**Macaca fascicularis MOSPD2 – Motile sperm domain containing 2**

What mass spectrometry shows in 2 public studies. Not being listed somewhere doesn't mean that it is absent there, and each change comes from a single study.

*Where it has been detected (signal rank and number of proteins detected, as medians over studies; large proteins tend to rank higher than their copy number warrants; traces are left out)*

- spinal cord | rank 650 of 5200 (1 study)
- cerebral cortex | rank 1200 of 5300 (1 study)
- liver | rank 2900 of 4300 (1 study)